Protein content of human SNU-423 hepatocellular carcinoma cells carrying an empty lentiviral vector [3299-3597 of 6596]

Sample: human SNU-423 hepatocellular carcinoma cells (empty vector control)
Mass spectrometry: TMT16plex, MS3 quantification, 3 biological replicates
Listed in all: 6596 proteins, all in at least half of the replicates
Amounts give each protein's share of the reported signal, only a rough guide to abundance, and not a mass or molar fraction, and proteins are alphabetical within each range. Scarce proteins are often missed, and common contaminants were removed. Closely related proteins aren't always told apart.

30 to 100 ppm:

| Gene | Accession | Description |
| --- | --- | --- |
| ACOT1 | Q86TX2 | Acyl-coenzyme A thioesterase 1 |
| ADA | P00813 | Adenosine deaminase |
| ADPGK | Q9BRR6 | ADP-dependent glucokinase |
| AGPAT3 | Q9NRZ7 | 1-acyl-sn-glycerol-3-phosphate acyltransferase gamma |
| AHCYL1 | O43865 | S-adenosylhomocysteine hydrolase-like protein 1 |
| AKT1 | P31749 | RAC-alpha serine/threonine-protein kinase |
| AKT1S1 | Q96B36 | Proline-rich AKT1 substrate 1 |
| AKT2 | P31751 | RAC-beta serine/threonine-protein kinase |
| ALG5 | Q9Y673 | Dolichyl-phosphate beta-glucosyltransferase |
| ANKRD17 | O75179 | Ankyrin repeat domain-containing protein 17 |
| ARHGDIB | P52566 | Rho GDP-dissociation inhibitor 2 |
| ASAP1 | Q9ULH1 | Arf-GAP with SH3 domain, ANK repeat and PH domain-containing protein 1 |
| ATE1 | O95260 | Arginyl-tRNA--protein transferase 1 |
| ATRN | O75882 | Attractin |
| BCL9L | Q86UU0 | B-cell CLL/lymphoma 9-like protein |
| BNIP1 | Q12981 | Vesicle transport protein SEC20 |
| BOLA3 | Q53S33 | BolA-like protein 3 |
| BRD8 | Q9H0E9 | Bromodomain-containing protein 8 |
| BRK1 | Q8WUW1 | Protein BRICK1 |
| BUD13 | Q9BRD0 | BUD13 homolog |
| CARMIL1 | Q5VZK9 | F-actin-uncapping protein LRRC16A |
| CCDC137 | Q6PK04 | Coiled-coil domain-containing protein 137 |
| CCNH | P51946 | Cyclin-H |
| CCZ1 | P86791 | Vacuolar fusion protein CCZ1 homolog |
| CDH13 | P55290 | Cadherin-13 |
| CDK4 | P11802 | Cyclin-dependent kinase 4 |
| CEBPA | P49715 | CCAAT/enhancer-binding protein alpha |
| CHCHD2 | Q9Y6H1 | Coiled-coil-helix-coiled-coil-helix domain-containing protein 2 |
| CHMP2B | Q9UQN3 | Charged multivesicular body protein 2b |
| CIAO2B | Q9Y3D0 | Cytosolic iron-sulfur assembly component 2B |
| CIRBP | Q14011 | Cold-inducible RNA-binding protein |
| CLNS1A | P54105 | Methylosome subunit pICln |
| CLPP | Q16740 | ATP-dependent Clp protease proteolytic subunit, mitochondrial |
| CMBL | Q96DG6 | Carboxymethylenebutenolidase homolog |
| CNPY4 | Q8N129 | Protein canopy homolog 4 |
| COG1 | Q8WTW3 | Conserved oligomeric Golgi complex subunit 1 |
| COIL | P38432 | Coilin |
| COX19 | Q49B96 | Cytochrome c oxidase assembly protein COX19 |
| CRYZL1 | O95825 | Quinone oxidoreductase-like protein 1 |
| CSNK2A1 | P68400 | Casein kinase II subunit alpha |
| CTDP1 | Q9Y5B0 | RNA polymerase II subunit A C-terminal domain phosphatase |
| CTSZ | Q9UBR2 | Cathepsin Z |
| CUTA | O60888 | Protein CutA |
| CWC22 | Q9HCG8 | Pre-mRNA-splicing factor CWC22 homolog |
| CYLD | Q9NQC7 | Ubiquitin carboxyl-terminal hydrolase CYLD |
| CYP2S1 | Q96SQ9 | Cytochrome P450 2S1 |
| DBT | P11182 | Lipoamide acyltransferase component of branched-chain alpha-keto acid dehydrogenase complex, mitochondrial |
| DCP1A | Q9NPI6 | mRNA-decapping enzyme 1A |
| DCTN6 | O00399 | Dynactin subunit 6 |
| DDX28 | Q9NUL7 | Probable ATP-dependent RNA helicase DDX28 |
| DDX31 | Q9H8H2 | ATP-dependent DNA helicase DDX31 |
| DDX55 | Q8NHQ9 | ATP-dependent RNA helicase DDX55 |
| DENND4C | Q5VZ89 | DENN domain-containing protein 4C |
| DHCR7 | Q9UBM7 | 7-dehydrocholesterol reductase |
| DNAJB12 | Q9NXW2 | DnaJ homolog subfamily B member 12 |
| DNAJC19 | Q96DA6 | Mitochondrial import inner membrane translocase subunit TIM14 |
| DSN1 | Q9H410 | Kinetochore-associated protein DSN1 homolog |
| EIF1 | P41567 | Eukaryotic translation initiation factor 1 |
| ELMO2 | Q96JJ3 | Engulfment and cell motility protein 2 |
| ELMOD2 | Q8IZ81 | ELMO domain-containing protein 2 |
| ELOVL2 | Q9NXB9 | Very long chain fatty acid elongase 2 |
| ELP3 | Q9H9T3 | Elongator complex protein 3 |
| EMC3 | Q9P0I2 | ER membrane protein complex subunit 3 |
| ERLEC1 | Q96DZ1 | Endoplasmic reticulum lectin 1 |
| F10 | P00742 | Coagulation factor X |
| FAM107B | Q9H098 | Protein FAM107B |
| FAM111A | Q96PZ2 | Serine protease FAM111A |
| FBXL18 | Q96ME1 | F-box/LRR-repeat protein 18 |
| FHOD1 | Q9Y613 | FH1/FH2 domain-containing protein 1 |
| FLRT2 | O43155 | Leucine-rich repeat transmembrane protein FLRT2 |
| FOSL1 | P15407 | Fos-related antigen 1 |
| FOXRED1 | Q96CU9 | FAD-dependent oxidoreductase domain-containing protein 1 |
| FRMD8 | Q9BZ67 | FERM domain-containing protein 8 |
| FTL | P02792 | Ferritin light chain |
| GABPA | Q06546 | GA-binding protein alpha chain |
| GALNT5 | Q7Z7M9 | Polypeptide N-acetylgalactosaminyltransferase 5 |
| GAS6 | Q14393 | Growth arrest-specific protein 6 |
| GATB | O75879 | Glutamyl-tRNA(Gln) amidotransferase subunit B, mitochondrial |
| GATC | O43716 | Glutamyl-tRNA(Gln) amidotransferase subunit C, mitochondrial |
| GCFC2 | P16383 | Intron Large complex component GCFC2 |
| GCLM | P48507 | Glutamate--cysteine ligase regulatory subunit |
| GLIPR1 | P48060 | Glioma pathogenesis-related protein 1 |
| GLRX5 | Q86SX6 | Glutaredoxin-related protein 5, mitochondrial |
| GNAI3 | P08754 | Guanine nucleotide-binding protein G(i) subunit alpha-3 |
| GNG5 | P63218 | Guanine nucleotide-binding protein G(I)/G(S)/G(O) subunit gamma-5 |
| GNPNAT1 | Q96EK6 | Glucosamine 6-phosphate N-acetyltransferase |
| GPD1L | Q8N335 | Glycerol-3-phosphate dehydrogenase 1-like protein |
| GPR89B | P0CG08 | Golgi pH regulator B |
| GSK3B | P49841 | Glycogen synthase kinase-3 beta |
| GUF1 | Q8N442 | Translation factor GUF1, mitochondrial |
| HAX1 | O00165 | HCLS1-associated protein X-1 |
| HECTD3 | Q5T447 | E3 ubiquitin-protein ligase HECTD3 |
| HRAS | P01112 | GTPase HRas |
| HSD17B7 | P56937 | 3-keto-steroid reductase/17-beta-hydroxysteroid dehydrogenase 7 |
| HSP90AB4P | Q58FF6 | Putative heat shock protein HSP 90-beta 4 |
| HYPK | Q9NX55 | Huntingtin-interacting protein K |
| IQSEC1 | Q6DN90 | IQ motif and SEC7 domain-containing protein 1 |
| IRF2BP1 | Q8IU81 | Interferon regulatory factor 2-binding protein 1 |
| ISCA1 | Q9BUE6 | Iron-sulfur cluster assembly 1 homolog, mitochondrial |
| IVNS1ABP | Q9Y6Y0 | Influenza virus NS1A-binding protein |
| KAT8 | Q9H7Z6 | Histone acetyltransferase KAT8 |
| KIF20B | Q96Q89 | Kinesin-like protein KIF20B |
| KIF22 | Q14807 | Kinesin-like protein KIF22 |
| KMT2A | Q03164 | Histone-lysine N-methyltransferase 2A |
| KPNA4 | O00629 | Importin subunit alpha-3 |
| KRAS | P01116 | GTPase KRas |
| KRI1 | Q8N9T8 | Protein KRI1 homolog |
| L1RE1 | Q9UN81 | LINE-1 retrotransposable element ORF1 protein |
| LAS1L | Q9Y4W2 | Ribosomal biogenesis protein LAS1L |
| LRRC1 | Q9BTT6 | Leucine-rich repeat-containing protein 1 |
| LRRC57 | Q8N9N7 | Leucine-rich repeat-containing protein 57 |
| LRRFIP2 | Q9Y608 | Leucine-rich repeat flightless-interacting protein 2 |
| LSM8 | O95777 | U6 snRNA-associated Sm-like protein LSm8 |
| LYN | P07948 | Tyrosine-protein kinase Lyn |
| MAD2L1 | Q13257 | Mitotic spindle assembly checkpoint protein MAD2A |
| MAN1B1 | Q9UKM7 | Endoplasmic reticulum mannosyl-oligosaccharide 1,2-alpha-mannosidase |
| MAOA | P21397 | Amine oxidase [flavin-containing] A |
| MARCHF5 | Q9NX47 | E3 ubiquitin-protein ligase MARCHF5 |
| MARCKSL1 | P49006 | MARCKS-related protein |
| MBOAT7 | Q96N66 | Membrane-bound acylglycerophosphatidylinositol O-acyltransferase MBOAT7 |
| MCAT | Q8IVS2 | Malonyl-CoA-acyl carrier protein transacylase, mitochondrial |
| MED15 | Q96RN5 | Mediator of RNA polymerase II transcription subunit 15 |
| MED18 | Q9BUE0 | Mediator of RNA polymerase II transcription subunit 18 |
| MED20 | Q9H944 | Mediator of RNA polymerase II transcription subunit 20 |
| METTL2B | Q6P1Q9 | tRNA N(3)-cytidine methyltransferase METTL2B |
| MFN2 | O95140 | Mitofusin-2 |
| MGST3 | O14880 | Glutathione S-transferase 3, mitochondrial |
| Mgu | P10746 | Uroporphyrinogen-III synthase |
| MICAL1 | Q8TDZ2 | [F-actin]-monooxygenase MICAL1 |
| MICU2 | Q8IYU8 | Calcium uptake protein 2, mitochondrial |
| MIF | P14174 | Macrophage migration inhibitory factor |
| MKRN2 | Q9H000 | E3 ubiquitin-protein ligase makorin-2 |
| MMP14 | P50281 | Matrix metalloproteinase-14 |
| MMTAG2 | Q9BU76 | Multiple myeloma tumor-associated protein 2 |
| MOB4 | Q9Y3A3 | MOB-like protein phocein |
| MORF4L1 | Q9UBU8 | Mortality factor 4-like protein 1 |
| MORF4L2 | Q15014 | Mortality factor 4-like protein 2 |
| MOSPD1 | Q9UJG1 | Motile sperm domain-containing protein 1 |
| MRM1 | Q6IN84 | rRNA methyltransferase 1, mitochondrial |
| MRPL28 | Q13084 | Large ribosomal subunit protein bL28m |
| MRPL4 | Q9BYD3 | Large ribosomal subunit protein uL4m |
| MRPL55 | Q7Z7F7 | Large ribosomal subunit protein mL55 |
| MRPS17 | Q9Y2R5 | Small ribosomal subunit protein uS17m |
| MT-CO2 | P00403 | Cytochrome c oxidase subunit 2 |
| MTG1 | Q9BT17 | Mitochondrial ribosome-associated GTPase 1 |
| MTHFS | P49914 | 5-formyltetrahydrofolate cyclo-ligase |
| MTMR14 | Q8NCE2 | Phosphatidylinositol-3,5-bisphosphate 3-phosphatase MTMR14 |
| MYL12A | P19105 | Myosin regulatory light chain 12A |
| MYL9 | P24844 | Myosin regulatory light polypeptide 9 |
| NDE1 | Q9NXR1 | Nuclear distribution protein nudE homolog 1 |
| NDUFA13 | Q9P0J0 | NADH dehydrogenase [ubiquinone] 1 alpha subcomplex subunit 13 |
| NDUFS8 | O00217 | NADH dehydrogenase [ubiquinone] iron-sulfur protein 8, mitochondrial |
| NECAP2 | Q9NVZ3 | Adaptin ear-binding coat-associated protein 2 |
| NEDD1 | Q8NHV4 | Protein NEDD1 |
| NOM1 | Q5C9Z4 | Nucleolar MIF4G domain-containing protein 1 |
| NOP10 | Q9NPE3 | H/ACA ribonucleoprotein complex subunit 3 |
| NSMCE3 | Q96MG7 | Non-structural maintenance of chromosomes element 3 homolog |
| NT5DC3 | Q86UY8 | 5'-nucleotidase domain-containing protein 3 |
| NUMB | P49757 | Protein numb homolog |
| OGFOD1 | Q8N543 | Prolyl 3-hydroxylase OGFOD1 |
| ORC5 | O43913 | Origin recognition complex subunit 5 |
| PALS1 | Q8N3R9 | Protein PALS1 |
| PARD6B | Q9BYG5 | Partitioning defective 6 homolog beta |
| PARL | Q9H300 | Presenilin-associated rhomboid-like protein, mitochondrial |
| PAXIP1 | Q6ZW49 | PAX-interacting protein 1 |
| PCBP3 | P57721 | Poly(rC)-binding protein 3 |
| PCIF1 | Q9H4Z3 | mRNA (2'-O-methyladenosine-N(6)-)-methyltransferase |
| PDCD6 | O75340 | Programmed cell death protein 6 |
| PDZD8 | Q8NEN9 | PDZ domain-containing protein 8 |
| PEX1 | O43933 | Peroxisomal ATPase PEX1 |
| PEX16 | Q9Y5Y5 | Peroxisomal membrane protein PEX16 |
| PFDN4 | Q9NQP4 | Prefoldin subunit 4 |
| PFKM | P08237 | ATP-dependent 6-phosphofructokinase, muscle type |
| PHF14 | O94880 | PHD finger protein 14 |
| PHYH | O14832 | Phytanoyl-CoA dioxygenase, peroxisomal |
| PISD | Q9UG56 | Phosphatidylserine decarboxylase proenzyme, mitochondrial |
| PITHD1 | Q9GZP4 | PITH domain-containing protein 1 |
| PKLR | P30613 | Pyruvate kinase PKLR |
| PLEKHA5 | Q9HAU0 | Pleckstrin homology domain-containing family A member 5 |
| PLEKHA7 | Q6IQ23 | Pleckstrin homology domain-containing family A member 7 |
| PLEKHG3 | A1L390 | Pleckstrin homology domain-containing family G member 3 |
| PMVK | Q15126 | Phosphomevalonate kinase |
| POLR2J | P52435 | DNA-directed RNA polymerase II subunit RPB11-a |
| POLR3C | Q9BUI4 | DNA-directed RNA polymerase III subunit RPC3 |
| POMP | Q9Y244 | Proteasome maturation protein |
| PPCS | Q9HAB8 | Phosphopantothenate--cysteine ligase |
| PPP1R21 | Q6ZMI0 | Protein phosphatase 1 regulatory subunit 21 |
| PPP2R5C | Q13362 | Serine/threonine-protein phosphatase 2A 56 kDa regulatory subunit gamma isoform |
| PPP2R5E | Q16537 | Serine/threonine-protein phosphatase 2A 56 kDa regulatory subunit epsilon isoform |
| PRKACA | P17612 | cAMP-dependent protein kinase catalytic subunit alpha |
| PRPF38A | Q8NAV1 | Pre-mRNA-splicing factor 38A |
| PSD3 | Q9NYI0 | PH and SEC7 domain-containing protein 3 |
| PTGFRN | Q9P2B2 | Prostaglandin F2 receptor negative regulator |
| PTK7 | Q13308 | Inactive tyrosine-protein kinase 7 |
| PTPN14 | Q15678 | Tyrosine-protein phosphatase non-receptor type 14 |
| PTPRJ | Q12913 | Receptor-type tyrosine-protein phosphatase eta |
| PTPRS | Q13332 | Receptor-type tyrosine-protein phosphatase S |
| PUS1 | Q9Y606 | Pseudouridylate synthase 1 homolog |
| PYM1 | Q9BRP8 | Partner of Y14 and mago |
| RAB13 | P51153 | Ras-related protein Rab-13 |
| RAB34 | Q9BZG1 | Ras-related protein Rab-34 |
| RABEP2 | Q9H5N1 | Rab GTPase-binding effector protein 2 |
| RAD54L2 | Q9Y4B4 | Helicase ARIP4 |
| RAP1GDS1 | P52306 | Rap1 GTPase-GDP dissociation stimulator 1 |
| RBBP5 | Q15291 | Retinoblastoma-binding protein 5 |
| RBM5 | P52756 | RNA-binding protein 5 |
| RBM7 | Q9Y580 | RNA-binding protein 7 |
| RBMX2 | Q9Y388 | RNA-binding motif protein, X-linked 2 |
| RFLNB | Q8N5W9 | Refilin-B |
| RHOA | P61586 | Transforming protein RhoA |
| RIDA | P52758 | 2-iminobutanoate/2-iminopropanoate deaminase |
| RMC1 | Q96DM3 | Regulator of MON1-CCZ1 complex |
| RNASET2 | O00584 | Ribonuclease T2 |
| RNF2 | Q99496 | E3 ubiquitin-protein ligase RING2 |
| RNMT | O43148 | mRNA cap guanine-N(7) methyltransferase |
| RPE | Q96AT9 | Ribulose-phosphate 3-epimerase |
| RPS6KA4 | O75676 | Ribosomal protein S6 kinase alpha-4 |
| RRAGA | Q7L523 | Ras-related GTP-binding protein A |
| RTCA | O00442 | RNA 3'-terminal phosphate cyclase |
| RTKN | Q9BST9 | Rhotekin |
| RTN3 | O95197 | Reticulon-3 |
| S100A11 | P31949 | Protein S100-A11 |
| SEC13 | P55735 | Protein SEC13 homolog |
| SEMA3C | Q99985 | Semaphorin-3C |
| SETD7 | Q8WTS6 | Histone-lysine N-methyltransferase SETD7 |
| SGF29 | Q96ES7 | SAGA-associated factor 29 |
| SHMT1 | P34896 | Serine hydroxymethyltransferase, cytosolic |
| SIRT5 | Q9NXA8 | NAD-dependent protein deacylase sirtuin-5, mitochondrial |
| SLAIN2 | Q9P270 | SLAIN motif-containing protein 2 |
| SLC25A6 | P12236 | ADP/ATP translocase 3 |
| SLC2A1 | P11166 | Solute carrier family 2, facilitated glucose transporter member 1 |
| SMARCA2 | P51531 | SWI/SNF-related matrix-associated actin-dependent regulator of chromatin subfamily A member 2 |
| SNIP1 | Q8TAD8 | Smad nuclear-interacting protein 1 |
| SNRPD3 | P62318 | Small nuclear ribonucleoprotein Sm D3 |
| SNX33 | Q8WV41 | Sorting nexin-33 |
| SORBS1 | Q9BX66 | Sorbin and SH3 domain-containing protein 1 |
| SPATS2 | Q86XZ4 | Spermatogenesis-associated serine-rich protein 2 |
| SPIN1 | Q9Y657 | Spindlin-1 |
| SPNS1 | Q9H2V7 | Protein spinster homolog 1 |
| SRA1 | Q9HD15 | Steroid receptor RNA activator 1 |
| SRCAP | Q6ZRS2 | Helicase SRCAP |
| STOM | P27105 | Stomatin |
| STX18 | Q9P2W9 | Syntaxin-18 |
| STX5 | Q13190 | Syntaxin-5 |
| SURF2 | Q15527 | Surfeit locus protein 2 |
| SURF4 | O15260 | Surfeit locus protein 4 |
| TAF5 | Q15542 | Transcription initiation factor TFIID subunit 5 |
| TARBP2 | Q15633 | RISC-loading complex subunit TARBP2 |
| TBC1D10B | Q4KMP7 | TBC1 domain family member 10B |
| TBC1D23 | Q9NUY8 | TBC1 domain family member 23 |
| TBC1D4 | O60343 | TBC1 domain family member 4 |
| TCF20 | Q9UGU0 | Transcription factor 20 |
| TDP2 | O95551 | Tyrosyl-DNA phosphodiesterase 2 |
| THOC6 | Q86W42 | THO complex subunit 6 |
| THOC7 | Q6I9Y2 | THO complex subunit 7 |
| TIMM23 | O14925 | Mitochondrial import inner membrane translocase subunit Tim23 |
| TIMM8A | O60220 | Mitochondrial import inner membrane translocase subunit Tim8 A |
| TIMM8B | Q9Y5J9 | Mitochondrial import inner membrane translocase subunit Tim8 B |
| TMEM106B | Q9NUM4 | Transmembrane protein 106B |
| TMEM11 | P17152 | Transmembrane protein 11, mitochondrial |
| TMEM165 | Q9HC07 | Putative divalent cation/proton antiporter TMEM165 |
| TMEM205 | Q6UW68 | Transmembrane protein 205 |
| TMEM30A | Q9NV96 | Cell cycle control protein 50A |
| TMT1B | Q6UX53 | Thiol S-methyltransferase TMT1B |
| TOR1B | O14657 | Torsin-1B |
| TRAPPC3 | O43617 | Trafficking protein particle complex subunit 3 |
| TRHDE | Q9UKU6 | Thyrotropin-releasing hormone-degrading ectoenzyme |
| TRIM26 | Q12899 | Tripartite motif-containing protein 26 |
| TRIM3 | O75382 | Tripartite motif-containing protein 3 |
| TRIM5 | Q9C035 | Tripartite motif-containing protein 5 |
| TSC2 | P49815 | Tuberin |
| TTC4 | O95801 | Tetratricopeptide repeat protein 4 |
| TUBGCP3 | Q96CW5 | Gamma-tubulin complex component 3 |
| UBA5 | Q9GZZ9 | Ubiquitin-like modifier-activating enzyme 5 |
| UBE2G1 | P62253 | Ubiquitin-conjugating enzyme E2 G1 |
| UBE2L6 | O14933 | Ubiquitin/ISG15-conjugating enzyme E2 L6 |
| UBE2Q1 | Q7Z7E8 | Ubiquitin-conjugating enzyme E2 Q1 |
| UBR2 | Q8IWV8 | E3 ubiquitin-protein ligase UBR2 |
| UPF3B | Q9BZI7 | Regulator of nonsense transcripts 3B |
| UROD | P06132 | Uroporphyrinogen decarboxylase |
| VCAN | P13611 | Versican core protein |
| VPS33A | Q96AX1 | Vacuolar protein sorting-associated protein 33A |
| VPS50 | Q96JG6 | Syndetin |
| VPS51 | Q9UID3 | Vacuolar protein sorting-associated protein 51 homolog |
| VSNL1 | P62760 | Visinin-like protein 1 |
| WASF2 | Q9Y6W5 | Actin-binding protein WASF2 |
| WDFY1 | Q8IWB7 | WD repeat and FYVE domain-containing protein 1 |
| WIPI2 | Q9Y4P8 | WD repeat domain phosphoinositide-interacting protein 2 |
| WRAP53 | Q9BUR4 | Telomerase Cajal body protein 1 |
| XPO6 | Q96QU8 | Exportin-6 |
| XRCC4 | Q13426 | DNA repair protein XRCC4 |
| YBX3 | P16989 | Y-box-binding protein 3 |
| YTHDF3 | Q7Z739 | YTH domain-containing family protein 3 |
| ZFP36L2 | P47974 | mRNA decay activator protein ZFP36L2 |
| ZFPL1 | O95159 | Zinc finger protein-like 1 |
| ZFYVE16 | Q7Z3T8 | Zinc finger FYVE domain-containing protein 16 |
| ZNF195 | O14628 | Zinc finger protein 195 |
| ZNF318 | Q5VUA4 | Zinc finger protein 318 |
| ZNF830 | Q96NB3 | Zinc finger protein 830 |